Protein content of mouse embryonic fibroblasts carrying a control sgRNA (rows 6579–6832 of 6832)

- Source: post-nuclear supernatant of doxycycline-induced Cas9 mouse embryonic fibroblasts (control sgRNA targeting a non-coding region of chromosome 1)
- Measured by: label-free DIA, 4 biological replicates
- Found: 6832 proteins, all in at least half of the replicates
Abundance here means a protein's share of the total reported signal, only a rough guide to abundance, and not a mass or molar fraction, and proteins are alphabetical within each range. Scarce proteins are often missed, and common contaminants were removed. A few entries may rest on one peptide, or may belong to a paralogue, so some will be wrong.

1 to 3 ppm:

| symbol | protein name |
| --- | --- |
| 2310061I04Rik | RIKEN cDNA 2310061I04 gene |
| Adgrl3 | Adhesion G protein-coupled receptor L3 |
| Agrn | Agrin |
| Akap8l | A-kinase anchor protein 8-like |
| Aldh5a1 | Succinate-semialdehyde dehydrogenase, mitochondrial |
| Alkbh4 | Alpha-ketoglutarate-dependent dioxygenase alkB homolog 4 |
| Arl4c | ADP-ribosylation factor-like protein 4C |
| Aspm | Abnormal spindle-like microcephaly-associated protein homolog |
| Atpsckmt | ATP synthase subunit C lysine N-methyltransferase |
| Btbd9 | BTB/POZ domain-containing protein 9 |
| Cbx2 | Chromobox protein homolog 2 |
| Cmip | C-Maf-inducing protein |
| Cnnm2 | Metal transporter CNNM2 |
| Cradd | Death domain-containing protein CRADD |
| Csgalnact2 | Chondroitin sulfate N-acetylgalactosaminyltransferase 2 |
| Cuedc1 | CUE domain-containing protein 1 |
| Ddx19b | RNA helicase |
| Dhx34 | Probable ATP-dependent RNA helicase DHX34 |
| Dock6 | Dedicator of cytokinesis protein 6 |
| Dolpp1 | Dolichyldiphosphatase 1 |
| Dstyk | Dual serine/threonine and tyrosine protein kinase |
| Etfrf1 | Electron transfer flavoprotein regulatory factor 1 |
| Fam118b | Protein FAM118B |
| Fam120b | Constitutive coactivator of peroxisome proliferator-activated receptor gamma |
| Fam210b | Protein FAM210B, mitochondrial |
| Fbxl8 | F-box/LRR-repeat protein 8 |
| Gatc | Glutamyl-tRNA(Gln) amidotransferase subunit C, mitochondrial |
| Gdpgp1 | GDP-D-glucose phosphorylase 1 |
| Ginm1 | Glycoprotein integral membrane protein 1 |
| Gpr180 | Integral membrane protein GPR180 |
| H2ac4/H2ac6/H2ac7/… | Histone H2A type 1-B |
| Ier5 | Immediate early response gene 5 protein |
| Itgb1bp1 | Integrin beta-1-binding protein 1 |
| Kifc3 | Kinesin-like protein KIFC3 |
| Kyat1 | Kynurenine--oxoglutarate transaminase 1 |
| Manba | Beta-mannosidase |
| Mapk7 | Mitogen-activated protein kinase 7 |
| Mapk8ip3 | C-Jun-amino-terminal kinase-interacting protein 3 |
| Mbtd1 | MBT domain-containing protein 1 |
| Mcts2 | Malignant T-cell-amplified sequence 2 |
| Meak7 | MTOR-associated protein MEAK7 |
| Med28 | Mediator of RNA polymerase II transcription subunit 28 |
| Mnt | Max-binding protein MNT |
| Mpv17 | Mitochondrial inner membrane protein Mpv17 |
| Ndst2 | Bifunctional heparan sulfate N-deacetylase/N-sulfotransferase 2 |
| Nol7 | U3 small nucleolar RNA-associated protein NOL7 |
| Nus1 | Dehydrodolichyl diphosphate synthase complex subunit Nus1 |
| Pbx1 | Pre-B-cell leukemia transcription factor 1 |
| Pcgf5 | Polycomb group RING finger protein 5 |
| Pcif1 | mRNA (2'-O-methyladenosine-N(6)-)-methyltransferase |
| Pex11g | Peroxisomal membrane protein 11C |
| Phf12 | PHD finger protein 12 |
| Pias1 | E3 SUMO-protein ligase PIAS1 |
| Pigl | N-acetylglucosaminyl-phosphatidylinositol de-N-acetylase |
| Pld2 | Phospholipase D2 |
| Prdm10 | PR domain zinc finger protein 10 |
| Prxl2c | Peroxiredoxin-like 2C |
| Rab43 | Ras-related protein Rab-43 |
| Rad1 | Cell cycle checkpoint protein RAD1 |
| Rc3h2 | Roquin-2 |
| Rchy1 | RING finger and CHY zinc finger domain-containing protein 1 |
| Rft1 | Man(5)GlcNAc(2)-PP-dolichol translocation protein RFT1 |
| Rin3 | Ras and Rab interactor 3 |
| Rnf135 | E3 ubiquitin-protein ligase RNF135 |
| Sharpin | Sharpin |
| Shroom2 | Protein Shroom2 |
| Sirt7 | NAD-dependent protein deacetylase sirtuin-7 |
| Slc11a2 | Natural resistance-associated macrophage protein 2 |
| Slc25a19 | Mitochondrial thiamine pyrophosphate carrier |
| Snrnp48 | U11/U12 small nuclear ribonucleoprotein 48 kDa protein |
| Sppl2b | Signal peptide peptidase-like 2B |
| Spry2 | Protein sprouty homolog 2 |
| Ssh3 | Protein phosphatase Slingshot homolog 3 |
| Susd1 | Sushi domain containing 1 |
| Tada3 | Transcriptional adapter 3 |
| Tcf7l2 | Transcription factor 7-like 2 |
| Tiam2 | Rho guanine nucleotide exchange factor TIAM2 |
| Tmem132a | Transmembrane protein 132A |
| Tmem176b | Transmembrane protein 176B |
| Tmem260 | Protein O-mannosyl-transferase TMEM260 |
| Usb1 | U6 snRNA phosphodiesterase 1 |
| Yae1d1 | Yae1 domain containing 1 |
| Zdhhc7 | Palmitoyltransferase ZDHHC7 |
| Zer1 | Protein zer-1 homolog |
| Zfand5 | AN1-type zinc finger protein 5 |
| Zfp280b | Zinc finger protein 280B |
| Zfp334 | Zinc finger protein 334 |
| Znf326 | DBIRD complex subunit ZNF326 |

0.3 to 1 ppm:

| gene name | name |
| --- | --- |
| 1700009N14Rik | GTP-binding nuclear protein Ran |
| Acer3 | Alkaline ceramidase 3 |
| Akt3 | RAC-gamma serine/threonine-protein kinase |
| Alg12 | Dol-P-Man:Man(7)GlcNAc(2)-PP-Dol alpha-1,6-mannosyltransferase |
| Alg6 | Dolichyl pyrophosphate Man9GlcNAc2 alpha-1,3-glucosyltransferase |
| Aptx | Aprataxin |
| Ark2n | Protein ARK2N |
| Atrip | ATR-interacting protein |
| Bace1 | Beta-secretase 1 |
| Bcar3 | Breast cancer anti-estrogen resistance protein 3 homolog |
| Bcl2l11 | Bcl-2-like protein 11 |
| Bloc1s6 | Biogenesis of lysosome-related organelles complex 1 subunit 6 |
| Bmper | BMP-binding endothelial regulator protein |
| Bola3 | BolA-like protein 3 |
| C1qtnf6 | Complement C1q tumor necrosis factor-related protein 6 |
| C2cd2l | Phospholipid transfer protein C2CD2L |
| Cacna2d1 | Voltage-dependent calcium channel subunit alpha-2/delta-1 |
| Cdk8 | Cyclin-dependent kinase 8 |
| Cdkn2b | Cyclin-dependent kinase 4 inhibitor B |
| Cep250 | Centrosome-associated protein CEP250 |
| Cgref1 | Cell growth regulator with EF hand domain protein 1 |
| Commd8 | COMM domain-containing protein 8 |
| Cox11 | Cytochrome c oxidase assembly protein COX11, mitochondrial |
| Creld1 | Protein disulfide isomerase Creld1 |
| D3Ertd751e | UPF0462 protein C4orf33 homolog |
| Dhtkd1 | 2-oxoadipate dehydrogenase complex component E1 |
| Dusp16 | Dual specificity phosphatase 16 |
| Emx2 | Homeobox protein EMX2 |
| Fam234b | Protein FAM234B |
| Fancd2 | Fanconi anemia group D2 protein homolog |
| Fbn2 | Fibrillin-2 |
| Fbxl3 | F-box/LRR-repeat protein 3 |
| Fgf2 | Fibroblast growth factor 2 |
| Fmnl2 | Formin-like protein 2 |
| G2e3 | G2/M phase-specific E3 ubiquitin-protein ligase |
| Gatad1 | GATA zinc finger domain-containing protein 1 |
| Gls2 | Glutaminase liver isoform, mitochondrial |
| Gmcl1 | Germ cell-less protein-like 1 |
| Hint3 | Adenosine 5'-monophosphoramidase HINT3 |
| Idua | Alpha-L-iduronidase |
| Ift46 | Intraflagellar transport protein 46 homolog |
| Ift81 | Intraflagellar transport protein 81 homolog |
| Ing2 | Inhibitor of growth protein 2 |
| Inpp5a | Inositol polyphosphate-5-phosphatase A |
| Irgm2 | Immunity-related GTPase family M protein 2 |
| Itfg1 | T-cell immunomodulatory protein |
| Kctd6 | BTB/POZ domain-containing protein KCTD6 |
| Kdelr2 | ER lumen protein-retaining receptor 2 |
| Kdm2b | Lysine-specific demethylase 2B |
| Kdr | Vascular endothelial growth factor receptor 2 |
| Ldhal6b | L-lactate dehydrogenase |
| Lrrc1 | Leucine-rich repeat-containing protein 1 |
| Mbnl3 | Muscleblind-like protein 3 |
| Mgat4b | Alpha-1,3-mannosyl-glycoprotein 4-beta-N-acetylglucosaminyltransferase B |
| Micu3 | Calcium uptake protein 3, mitochondrial |
| Midn | Midnolin |
| Mlx | Max-like protein X |
| Mogat2 | 2-acylglycerol O-acyltransferase 2 |
| Mospd3 | Motile sperm domain-containing protein 3 |
| Mpv17l2 | Mpv17-like protein 2 |
| Mterf1b/Mterf1a | Transcription termination factor 1b, mitochondrial |
| Mtmr14 | Phosphatidylinositol-3,5-bisphosphate 3-phosphatase MTMR14 |
| Mtmr4 | Phosphatidylinositol-3,5-bisphosphate 3-phosphatase MTMR4 |
| Nacc2 | Nucleus accumbens-associated protein 2 |
| Nbeal1 | Neurobeachin like 1 |
| Nupr1 | Nuclear protein 1 |
| Oaf | Out at first protein homolog |
| Oscp1 | Protein OSCP1 |
| Otx1 | Homeobox protein OTX1 |
| Patz1 | POZ (BTB) and AT hook-containing zinc finger 1 |
| Pigq | Phosphatidylinositol N-acetylglucosaminyltransferase subunit Q |
| Plau | Urokinase-type plasminogen activator |
| Plekha3 | Pleckstrin homology domain-containing family A member 3 |
| Plekhm1 | Pleckstrin homology domain-containing family M member 1 |
| Plpp6 | Polyisoprenoid diphosphate/phosphate phosphohydrolase PLPP6 |
| Polr2d | DNA-directed RNA polymerase II subunit RPB4 |
| Polr2j | DNA-directed RNA polymerase II subunit RPB11 |
| Polr3k | DNA-directed RNA polymerase III subunit RPC10 |
| Ppp1r35 | Protein phosphatase 1 regulatory subunit 35 |
| Prune2 | Protein prune homolog 2 |
| Psen2 | Presenilin-2 |
| Ptges3l | Putative protein PTGES3L |
| Ptov1 | Prostate tumor-overexpressed gene 1 protein homolog |
| Q3TEI4 | Uncharacterized protein C15orf39 homolog |
| Rcbtb1 | RCC1 and BTB domain-containing protein 1 |
| Rgs12 | Regulator of G-protein signaling 12 |
| Rgs3 | Regulator of G-protein signaling 3 |
| Rhoj | Rho-related GTP-binding protein RhoJ |
| Rhoq | Rho-related GTP-binding protein RhoQ |
| Rusc1 | AP-4 complex accessory subunit RUSC1 |
| Sall2 | Sal-like protein 2 |
| Scoc | Short coiled-coil protein |
| Sdc2 | Syndecan-2 |
| Sh3bp2 | SH3 domain-binding protein 2 |
| Sinhcaf | SIN3-HDAC complex-associated factor |
| Sirt5 | NAD-dependent protein deacylase sirtuin-5, mitochondrial |
| Six1/Six2 | Homeobox protein SIX1 |
| Skt | Sickle tail protein |
| Slc31a2 | Protein SLC31A2 |
| Smad1 | Mothers against decapentaplegic homolog 1 |
| Sorbs1 | Sorbin and SH3 domain-containing protein 1 |
| Srxn1 | Sulfiredoxin-1 |
| Stk11ip | Serine/threonine-protein kinase 11-interacting protein |
| Stx11 | Syntaxin-11 |
| Taf13 | Transcription initiation factor TFIID subunit 13 |
| Tasor | Protein TASOR |
| Tatdn2 | TatD DNase domain containing 2 |
| Tcf19 | Transcription factor 19-like protein |
| Thap12 | 52 kDa repressor of the inhibitor of the protein kinase |
| Timm8b | Mitochondrial import inner membrane translocase subunit Tim8 B |
| Tmem242 | Transmembrane protein 242 |
| Tmem254 | Transmembrane protein 254 |
| Tmem98 | Transmembrane protein 98 |
| Tnfaip2 | Tumor necrosis factor alpha-induced protein 2 |
| Trit1 | tRNA dimethylallyltransferase |
| Tubgcp5 | Gamma-tubulin complex component 5 |
| Txndc16 | Thioredoxin domain-containing protein 16 |
| Uqcc3 | Ubiquinol-cytochrome-c reductase complex assembly factor 3 |
| Usp53 | Ubiquitin carboxyl-terminal hydrolase 53 |
| Yaf2 | YY1-associated factor 2 |
| Zfp217 | Zinc finger protein 217 |
| Zfp866 | Zinc finger protein 866 |
| Zmiz2 | Zinc finger MIZ domain-containing protein 2 |
| Znf131 | Zinc finger protein 131 |
| Znf280c | Zinc finger protein 280C |

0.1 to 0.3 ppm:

| gene | protein |
| --- | --- |
| Adprm | Manganese-dependent ADP-ribose/CDP-alcohol diphosphatase |
| Atg12 | Ubiquitin-like protein ATG12 |
| Avpi1 | Arginine vasopressin-induced protein 1 |
| Card10 | Caspase recruitment domain-containing protein 10 |
| Ccny | Cyclin-Y |
| Cenpp | Centromere protein P |
| Cep162 | Centrosomal protein of 162 kDa |
| Eif4ebp2 | Eukaryotic translation initiation factor 4E-binding protein 2 |
| Gas8 | Dynein regulatory complex subunit 4 |
| Glis3 | Zinc finger protein GLIS3 |
| Ifit3 | Interferon-induced protein with tetratricopeptide repeats 3 |
| Ift43 | Intraflagellar transport protein 43 homolog |
| Inpp5k | Inositol polyphosphate 5-phosphatase K |
| Nfkbie | NF-kappa-B inhibitor epsilon |
| Nmnat3 | Nicotinamide/nicotinic acid mononucleotide adenylyltransferase 3 |
| Pja2 | E3 ubiquitin-protein ligase Praja-2 |
| Pla2g12a | Group XIIA secretory phospholipase A2 |
| Ripk4 | Receptor-interacting serine/threonine-protein kinase 4 |
| Rmi1 | RecQ-mediated genome instability protein 1 |
| Sema3e | Semaphorin-3E |
| Senp6 | Sentrin-specific protease 6 |
| Sh3rf2 | E3 ubiquitin-protein ligase SH3RF2 |
| Slc35e3 | Solute carrier family 35 member E3 |
| Smim12 | Small integral membrane protein 12 |
| Snrk | SNF-related serine/threonine-protein kinase |
| Snrnp35 | U11/U12 small nuclear ribonucleoprotein 35 kDa protein |
| Stk16 | Serine/threonine-protein kinase 16 |
| Stk39 | STE20/SPS1-related proline-alanine-rich protein kinase |
| Styk1 | Tyrosine-protein kinase STYK1 |
| Tcf4 | Transcription factor 4 |
| Tfap2a/Tfap2e | Transcription factor AP-2-alpha |
| Txnl4b | Thioredoxin-like protein 4B |
| Wdr83 | WD repeat domain-containing protein 83 |
| Wrn | Bifunctional 3'-5' exonuclease/ATP-dependent helicase WRN |

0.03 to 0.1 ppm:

| gene | description |
| --- | --- |
| Deptor | DEP domain-containing mTOR-interacting protein |
| Dop1b | Protein DOP1B |
| Hmg20a | High mobility group protein 20A |
| Lipt2 | Octanoyl-[acyl-carrier-protein]:protein N-octanoyltransferase LIPT2, mitochondrial |
| Plaat3 | Phospholipase A and acyltransferase 3 |
| Plce1 | 1-phosphatidylinositol 4,5-bisphosphate phosphodiesterase epsilon-1 |
| Tnfrsf1a | Tumor necrosis factor receptor superfamily member 1A |